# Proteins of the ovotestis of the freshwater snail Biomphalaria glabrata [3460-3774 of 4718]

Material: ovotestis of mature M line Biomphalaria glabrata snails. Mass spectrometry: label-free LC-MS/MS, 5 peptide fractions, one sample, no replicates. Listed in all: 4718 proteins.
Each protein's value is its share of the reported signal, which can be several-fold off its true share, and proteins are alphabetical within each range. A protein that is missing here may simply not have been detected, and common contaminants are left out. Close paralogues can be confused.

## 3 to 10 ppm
id	protein
106050203	CUB domain-containing protein
106050308	Uncharacterized protein
106051014	Uncharacterized protein LOC106051014
106051084	Uncharacterized protein
106051155	Aamy domain-containing protein
106051261	Poly(A) polymerase
106051492	Ras-related protein Rab-43
106051525	Testis-expressed sequence 264 protein
106051539	FCP1 homology domain-containing protein
106051647	Uncharacterized protein
106051678	Aminotran_5 domain-containing protein
106052190	DUF3480 domain-containing protein
106052289	6-pyruvoyltetrahydropterin synthase
106052908	WD_REPEATS_REGION domain-containing protein
106053231	ELMO domain-containing protein
106053254	Disease resistance R13L4/SHOC-2-like LRR domain-containing protein
106053334	Sema domain-containing protein
106053827	Uncharacterized protein
106054131	Glycos_transf_1 domain-containing protein
106054308	Thioredoxin domain-containing protein
106054412	Ldh_1_C domain-containing protein
106054444	OTU domain-containing protein
106054492	Cytochrome P450
106054538	BTB domain-containing protein
106054622	BEACH domain-containing protein
106054623	MPN domain-containing protein
106054638	ZZ-type domain-containing protein
106054805	Calx-beta domain-containing protein
106054813	Cysteine sulfinic acid decarboxylase
106054829	Tim44 domain-containing protein
106054841	Uncharacterized protein LOC106054841 isoform X1
106055007	2-Hacid_dh_C domain-containing protein
106055066	Coiled-coil domain-containing protein 128
106055203	Uncharacterized protein LOC106055203
106055429	Tr-type G domain-containing protein
106055602	Angiotensin-converting enzyme
106055812	WD_REPEATS_REGION domain-containing protein
106055964	Methyltransf_11 domain-containing protein
106056055	Uncharacterized protein
106056207	SWI/SNF Subunit INI1 DNA binding domain-containing protein
106056294	WD_REPEATS_REGION domain-containing protein
106056484	AMP-binding domain-containing protein
106056494	DEAD domain-containing protein
106056525	BK channel
106056544	Poly [ADP-ribose] polymerase
106056566	Uncharacterized protein
106056699	CYCLIN domain-containing protein
106056743	General transcription factor TFIIB
106056771	lysophospholipase
106056853	Bromodomain adjacent to zinc finger domain protein 1A
106056929	Signal recognition particle 14 kDa protein
106056968	Calpain catalytic domain-containing protein
106057034	PlsC domain-containing protein
106057063	Trafficking protein particle complex subunit 6B
106057132	Dehydrogenase/reductase SDR family member 7
106057165	ADP-ribosylglycohydrolase
106057239	REST corepressor 3
106057327	Fe_hyd_SSU domain-containing protein
106057492	RNA helicase
106057586	C3H1-type domain-containing protein
106057609	Mitochondrial import inner membrane translocase subunit
106057675	Non-specific protein-tyrosine kinase
106058208	Alpha-amylase
106058230	Gamma-soluble NSF attachment protein
106058822	CN hydrolase domain-containing protein
106058853	E3 ubiquitin-protein ligase
106058943	F5/8 type C domain-containing protein
106059160	Sphingomyelin phosphodiesterase
106059195	VWFA domain-containing protein
106059416	Dolichyl-phosphate beta-glucosyltransferase
106059567	WD_REPEATS_REGION domain-containing protein
106059830	L-serine ammonia-lyase
106059979	Peptidase_M28 domain-containing protein
106060509	CCHC NOA-type domain-containing protein
106060533	Uncharacterized protein
106060611	CULLIN_2 domain-containing protein
106060874	TIP41-like protein
106060925	Omp85 domain-containing protein
106060989	Uncharacterized protein
106060999	PH domain-containing protein
106061000	C2 domain-containing protein
106061023	Sulfatase domain-containing protein
106061076	Eukaryotic translation initiation factor 4 gamma 2
106061102	Beta-lactamase-related domain-containing protein
106061146	Small ribosomal subunit protein bS6m
106061437	Cleft lip and palate transmembrane protein 1
106061444	Uncharacterized protein
106061452	Phosphatidylinositol-3,4,5-trisphosphate 3-phosphatase
106061518	Ufd2P_core domain-containing protein
106061526	RRM domain-containing protein
106061536	Phenylalanyl-tRNA synthetase
106061756	Prefoldin subunit 4
106061816	CSD domain-containing protein
106062044	Uncharacterized protein
106062256	ANK_REP_REGION domain-containing protein
106062293	Apoptosis inhibitor 5
106062365	Cytochrome P450
106062532	TBC1 domain family member 23
106062550	Death-inducer obliterator 1
106062637	Beta-N-acetylhexosaminidase
106062648	3-keto-steroid reductase
106062667	Asparaginase
106062680	RNA helicase
106062902	Uncharacterized protein LOC106062902
106063071	5-aminolevulinate synthase
106063131	39S ribosomal protein L51, mitochondrial
106063366	MRP-S23 domain-containing protein
106063563	Gln-synt_C domain-containing protein
106063841	Protein BUD31 homolog
106064010	WD_REPEATS_REGION domain-containing protein
106064105	Protein unc-45 homolog B
106064325	39S ribosomal protein L15, mitochondrial
106064366	Amidase domain-containing protein
106064454	ADP-ribosylation factor-related protein 1
106064562	Small acidic protein
106064889	Uncharacterized protein
106064903	Sodium/potassium-transporting ATPase subunit beta-1-like
106064926	RING-CH-type domain-containing protein
106064985	Ribosome biogenesis protein BRX1 homolog
106065022	PH domain-containing protein
106065163	Acyl-CoA-binding domain-containing protein 6
106065205	Geranylgeranyl transferase type-2 subunit alpha
106065596	Cytochrome P450
106065706	MOSC domain-containing protein
106066220	Carboxypeptidase
106066328	WD_REPEATS_REGION domain-containing protein
106066329	Peptidyl-prolyl cis-trans isomerase
106066460	ANK_REP_REGION domain-containing protein
106066495	L-Fucosyltransferase
106066502	Putative 2-deoxynucleoside 5-phosphate N-hydrolase 1
106066600	PIPK domain-containing protein
106066778	Uncharacterized protein
106066949	TPH domain-containing protein
106067762	BCAS3 domain-containing protein
106068079	CAP-ZIP_m domain-containing protein
106068456	G-protein coupled receptors family 2 profile 2 domain-containing protein
106068720	Uncharacterized protein
106068793	DUF3883 domain-containing protein
106068843	Late endosomal/lysosomal adaptor and MAPK and MTOR activator 4
106068996	Pleckstrin homology domain-containing family A member 8
106069066	Uncharacterized protein
106069125	Uncharacterized protein
106069136	Glycine cleavage T-protein C-terminal barrel domain-containing protein
106069222	Uncharacterized protein LOC106069222
106069259	LanC-like protein 3 homolog
106069346	RZ-type domain-containing protein
106069771	Uncharacterized protein
106069896	G_PROTEIN_RECEP_F1_2 domain-containing protein
106069931	Dynein light chain Tctex-type protein 2B-like
106070010	C2 domain-containing protein
106070173	Lipase domain-containing protein
106070206	RGS domain-containing protein
106070212	Fe2OG dioxygenase domain-containing protein
106070263	Carbonic anhydrase
106070294	GMC_oxred_C domain-containing protein
106070317	ATP-binding cassette sub-family F member 3
106070846	Laccase
106070900	Death-associated protein 1-like
106071032	Sperm-tail PG-rich repeat-containing protein 2
106071185	U3 small nucleolar RNA-associated protein 15 homolog
106071186	Component of oligomeric Golgi complex 2
106071439	CS domain-containing protein
106071574	Protein-tyrosine-phosphatase
106071818	HSac2 domain-containing protein
106071913	EGF-like domain-containing protein
106071970	Histidine ammonia-lyase
106072019	AIG1-type G domain-containing protein
106072186	TPR_REGION domain-containing protein
106072263	RISC-loading complex subunit tarbp2-like
106072379	RRM domain-containing protein
106072428	Peptidase_M13_N domain-containing protein
106072508	Mitochondrial import inner membrane translocase subunit TIM17
106072602	TACC_C domain-containing protein
106072848	Uncharacterized protein
106072860	RING-type E3 ubiquitin transferase
106072973	Uncharacterized protein
106073078	Amine oxidase
106073093	Phospholipid-transporting ATPase
106073135	Uncharacterized protein
106073416	Glucose-methanol-choline oxidoreductase N-terminal domain-containing protein
106073788	ABC transporter domain-containing protein
106073820	Choice-of-anchor I domain-containing protein
106073852	ubiquitinyl hydrolase 1
106073874	Bee-milk protein
106073892	RIIa domain-containing protein
106074023	Cilia- and flagella-associated protein 70
106074092	ADP-dependent glucokinase
106074173	Gp_dh_C domain-containing protein
106074367	MORN repeat-containing protein 5
106074472	Ras-related protein Rab-3
106074550	EF-hand domain-containing protein
106074641	A_deaminase domain-containing protein
106074650	WD_REPEATS_REGION domain-containing protein
106074879	Cytochrome P450
106074890	Ragulator complex protein LAMTOR3-A-like isoform X1
106074915	Tetraspanin
106074916	CBM20 domain-containing protein
106074959	Cytochrome P450
106074967	ER membrane protein complex subunit 4
106075124	Tetratricopeptide repeat protein 37
106075206	Uncharacterized protein
106075240	Tudor domain-containing protein
106075247	WD_REPEATS_REGION domain-containing protein
106075257	Metallophos domain-containing protein
106075500	Myotubularin phosphatase domain-containing protein
106076885	Alpha N-terminal protein methyltransferase 1
106077383	PfkB domain-containing protein
106077517	Uncharacterized protein LOC106077517
106077731	Ubiquitin-like domain-containing protein
106078003	Protein ATP6V1FNB-like
106078147	Ras-related protein Rab-10
106078174	Methyltransf_11 domain-containing protein
106078301	AIG1-type G domain-containing protein
106078304	AIG1-type G domain-containing protein
106078327	JmjC domain-containing protein
106078443	Hexosyltransferase
106078577	RF_PROK_I domain-containing protein
106078617	Dynein regulatory complex subunit 3
106078619	Beta-hexosaminidase
106078649	2-hydroxyacyl-CoA lyase
106078704	UBC core domain-containing protein
106078730	Uncharacterized protein
106078896	Elongator complex protein 3
106079007	Nuclear pore complex protein Nup85
106079050	Derlin
106079059	Uncharacterized protein
106079084	Amino acid permease/ SLC12A domain-containing protein
106079098	Uncharacterized protein
106079249	Tetratricopeptide repeat protein 5 OB fold domain-containing protein
106079378	Large ribosomal subunit protein mL53
106079608	Phospholipid scramblase
106079704	Uncharacterized protein
106080003	Tubulin beta chain
106080253	Dynein regulatory complex subunit 5-like
106080261	DNA-directed RNA polymerases I and III subunit RPAC1
106080288	WD_REPEATS_REGION domain-containing protein
A0A182ZK86	Myotubularin phosphatase domain-containing protein
A0A2C9JC51	RED-like N-terminal domain-containing protein
A0A2C9JCQ5	tRNA-dihydrouridine(47) synthase
A0A2C9JE88	Aminopeptidase
A0A2C9JFW8	20 kDa calcium-binding protein-like isoform X1
A0A2C9JGA4	Nuclear factor NF-kappa-B p105 subunit
A0A2C9JJ56	Endoglucanase
A0A2C9JJC4	Acyl-CoA_dh_1 domain-containing protein
A0A2C9JJK8	SWIB domain-containing protein
A0A2C9JKB9	Tyrosine-protein kinase receptor
A0A2C9JKL2	Down-regulator of transcription 1
A0A2C9JMW2	Tudor domain-containing protein
A0A2C9JNC2	WD_REPEATS_REGION domain-containing protein
A0A2C9JNN9	RRM domain-containing protein
A0A2C9JNS2	GPI ethanolamine phosphate transferase 1
A0A2C9JQL9	C2 domain-containing protein
A0A2C9JRA1	Receptor ligand binding region domain-containing protein
A0A2C9JT77	Guanylate cyclase domain-containing protein
A0A2C9JU28	Serine/threonine-protein phosphatase
A0A2C9JWR8	Glucose-methanol-choline oxidoreductase N-terminal domain-containing protein
A0A2C9JYE2	Ig-like domain-containing protein
A0A2C9K145	Proline dehydrogenase
A0A2C9K1G3	MAM domain-containing protein
A0A2C9K318	Gamma-glutamylcyclotransferase family protein
A0A2C9K3H2	Uncharacterized protein LOC106079875 isoform X2
A0A2C9K427	RNA helicase
A0A2C9K597	O-acyltransferase
A0A2C9K5X5	Large ribosomal subunit protein mL40
A0A2C9K9J2	JmjC domain-containing protein
A0A2C9K9U8	Non-specific serine/threonine protein kinase
A0A2C9KAK5	EngB-type G domain-containing protein
A0A2C9KB39	C-type lectin domain-containing protein
A0A2C9KCE5	Unconventional myosin-XV
A0A2C9KCG0	SelP_N domain-containing protein
A0A2C9KHI1	EGF-like domain-containing protein
A0A2C9KJ52	Armadillo repeat-containing protein 8-like isoform X3
A0A2C9KJV7	PKS_ER domain-containing protein
A0A2C9KLZ7	Rab proteins geranylgeranyltransferase component A
A0A2C9KR20	Transmembrane protein 9
A0A2C9KRF6	Alpha-2-macroglobulin-2
A0A2C9KU58	AIG1-type G domain-containing protein
A0A2C9KVW8	5-deoxynucleotidase HDDC2
A0A2C9KXI2	AIG1-type G domain-containing protein
A0A2C9KXL9	Protein kinase domain-containing protein
A0A2C9L416	BTB domain-containing protein
A0A2C9L5H4	ABC transporter domain-containing protein
A0A2C9L6U6	Phosphoglycolate phosphatase
A0A2C9L6Z8	LEM domain-containing protein
A0A2C9LAL5	Nucleoside diphosphate-linked moiety X motif 12
A0A2C9LBK5	Uncharacterized protein
A0A2C9LDK6	Complex I-15 kDa
A0A2C9LDP2	V-SNARE coiled-coil homology domain-containing protein
A0A2C9LG55	Beta-N-acetylhexosaminidase
A0A2C9LGQ3	Sulfotransfer_1 domain-containing protein
A0A2C9LHY2	Valyl-tRNA synthetase
A0A2C9LIM2	Serrate RNA effector molecule homolog isoform X5
A0A2C9LIY8	Carbohydrate deacetylase
A0A2C9LK39	HECT domain-containing protein
A0A2C9LPU4	C-type lectin domain-containing protein
A0A2C9LRC3	Nudix hydrolase domain-containing protein
A0A2C9LTD6	EF-hand domain-containing protein
A0A2C9LU11	Uncharacterized protein
A0A2C9LUD3	Centrosomal protein 43
A0A2C9LWE2	MIF4G domain-containing protein
A0A2C9M0B9	COMM domain-containing protein 5
A0A2C9M0F9	Pleckstrin homology domain-containing family A member 1-like isoform X6
A0A2C9M2H3	I-set domain-containing protein
A0A2C9M3L9	PARP catalytic domain-containing protein
A0A2C9M3Q3	Histone H1, gonadal-like isoform X2
A0A2C9M493	SP-RING-type domain-containing protein
A0A2C9M4P4	Coiled-coil domain-containing protein 189
A0A2C9M7D3	NPC1_N domain-containing protein
A0A2C9M7S6	Eukaryotic translation initiation factor 2D
A0A2C9M8J1	Heparanase
A0A647ACC4	Thioester-containing protein 1
inx	Innexin
ppGalNAcT	Polypeptide N-acetylgalactosaminyltransferase
W5VJH6	Glutamine synthetase bacteria
W5VR71	Trafficking protein particle complex subunit